**Proteins co-immunoprecipitating with endogenously FLAG-tagged Ago2 in mouse embryonic stem cells**

Argonaute-2 (Ago2) carries microRNAs to their target mRNAs. It recruits GW182-family scaffold proteins (Tnrc6a, b and c in mammals), which in turn bring in deadenylase complexes that repress and degrade the mRNA. In this experiment Ago2 was FLAG-tagged at its endogenous locus in mouse embryonic stem cells and pulled down with anti-FLAG antibody, with untagged cells as the background control.

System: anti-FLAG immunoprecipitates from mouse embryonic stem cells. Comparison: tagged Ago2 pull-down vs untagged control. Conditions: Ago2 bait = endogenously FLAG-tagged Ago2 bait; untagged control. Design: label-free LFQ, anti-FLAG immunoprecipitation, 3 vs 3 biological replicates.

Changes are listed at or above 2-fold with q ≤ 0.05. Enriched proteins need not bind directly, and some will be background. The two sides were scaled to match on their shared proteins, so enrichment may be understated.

Of 675 proteins tested, 37 were enriched.

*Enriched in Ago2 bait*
Tnrc6b: 410x, 3/3 agree; Akap8: 31x, 3/3 agree; Clns1a: 17x, 3/3 agree; Coprs: 14x, 3/3 agree; Wdr77: 6.5x, 3/3 agree; Cnot1: 6.3x, 3/3 agree; Prmt5: 5.2x, 3/3 agree; Upf1: 4.7x, 3/3 agree; Hnrnph1: 3.5x, 3/3 agree; Fubp3: 2.8x, 3/3 agree; Snrpb/Snrpn: 2.5x, 3/3 agree; Dbn1: 2.4x, 3/3 agree; Coro2b: 2.2x, 3/3 agree; Hspb1: 2.1x, 3/3 agree; Rpl22l1: 2.1x, 3/3 agree; Ybx1: 2.1x, 3/3 agree; Pabpc1: 2x, 3/3 agree; Snrpd1: 2x, 3/3 agree.

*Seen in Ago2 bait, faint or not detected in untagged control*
Ago2: 3/3 replicates; Tnrc6c: 3/3 replicates; Tnrc6a: 3/3 replicates; Snrpd3: 3/3 replicates; Dnmt3l: 3/3 replicates; Prc1: 3/3 replicates; Trim71: 3/3 replicates; Cnot2: 3/3 replicates; Fkbp5: 3/3 replicates; Lire1: 3/3 replicates; Csnk2b: 3/3 replicates; Cnot9: 3/3 replicates; Larp4: 3/3 replicates; Mtres1: 3/3 replicates; Ass1: 3/3 replicates; Trim21: 3/3 replicates; Lin28a: 3/3 replicates; Atxn10: 3/3 replicates; Cacybp: 3/3 replicates.

All three GW182 paralogs (Tnrc6a, Tnrc6b, Tnrc6c) and several CCR4-NOT deadenylase subunits (Cnot1, Cnot2, Cnot9) co-purify with Ago2, which matches the known effector arm of miRNA silencing. The RNA-binding protein Trim71 is also detected with the bait. A PRMT5 methylosome module (Prmt5, Wdr77, Clns1a, Coprs) and Sm proteins are enriched as well.